Sus scrofa ELMO2 (Engulfment and cell motility 2)

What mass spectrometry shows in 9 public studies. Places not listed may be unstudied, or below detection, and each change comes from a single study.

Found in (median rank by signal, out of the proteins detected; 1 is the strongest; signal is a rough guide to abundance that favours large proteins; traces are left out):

• proximal colon — rank 890 of 3500 (1 study)
• peripheral blood mononuclear cells — rank 1200 of 2800 (1 study)
• granulosa cells — rank 1600 of 4300 (1 study)
• jejunum — rank 1800 of 3500 (1 study)
• lung upper lobe — rank 1700 of 2900 (1 study)
• lung lower lobe — rank 1800 of 3200 (1 study)
• lung — rank 2200 of 4600 (1 study)
• distal colon — rank 1900 of 3200 (1 study)
• cecum — rank 2000 of 3500 (1 study)
• duodenum — rank 2100 of 3500 (1 study)
• cerebral cortex — rank 2500 of 4600 (1 study)
• caudate nucleus — rank 2800 of 5100 (1 study)
• pancreatic ductal organoids — rank 3700 of 8300 (1 study)
• lung — rank 3300 of 6100 (1 study)
• pancreas — rank 3600 of 6000 (1 study)